Gallus gallus CNN1, Calponin

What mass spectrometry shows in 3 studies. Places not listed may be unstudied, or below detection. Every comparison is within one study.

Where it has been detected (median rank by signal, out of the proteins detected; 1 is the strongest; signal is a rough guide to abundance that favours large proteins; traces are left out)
• bursa of Fabricius (Gallus gallus with Reticuloendotheliosis virus) — rank 140 of 5600 (1 study)
• chondrogenic micromass culture — rank 220 of 5900 (1 study)
• embryonic fibroblasts — rank 950 of 2300 (1 study)

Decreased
• day 15 vs day 1 of chondrogenic culture — chondrogenic micromass cultures from chicken embryonic limb bud chondroprogenitor cells — 2.6x (n=3)
• day 6 vs day 1 of chondrogenic culture — chondrogenic micromass cultures from chicken embryonic limb bud chondroprogenitor cells — 4.9x (n=3)